**Plasmodium falciparum ATP-dependent 6-phosphofructokinase (PF3D7_1128300) [Q8II80]**

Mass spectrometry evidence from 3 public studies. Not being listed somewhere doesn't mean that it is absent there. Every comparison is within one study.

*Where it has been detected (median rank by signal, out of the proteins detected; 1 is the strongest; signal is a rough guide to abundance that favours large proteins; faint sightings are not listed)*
  stage V gametocytes	rank 360 of 2300 (1 study)
  cultured cells	rank 1300 of 4100 (1 study)
  gametocytes	rank 2400 of 4700 (1 study)

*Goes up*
  DPL deletion vs wild type, day 6, in Plasmodium falciparum IGP2 gametocytes in cultured human red blood cells: 2.2-fold (n=4)
  DPL deletion vs wild type, day 9, in Plasmodium falciparum IGP2 gametocytes in cultured human red blood cells: 1.9-fold (n=4)

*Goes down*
  GID1 knockout vs wild type, in Plasmodium falciparum parasites in cultured human red blood cells, whole cell lysate: 1.7-fold (n=5)
  GID2 knockout vs wild type, in Plasmodium falciparum parasites in cultured human red blood cells, whole cell lysate: 3.6-fold (n=5)
  GD1 knockout vs wild type, day 3, in Plasmodium falciparum gametocytes in cultured human red blood cells: 3.9-fold (n=5)
  GD1 knockout vs wild type, day 5, in Plasmodium falciparum gametocytes in cultured human red blood cells: 8.3-fold (n=5)

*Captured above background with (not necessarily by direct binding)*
  Md1-TurboID with biotin vs untagged wild type, in streptavidin pull-downs from Plasmodium falciparum NF54 gametocytes: 3.1-fold (n=3)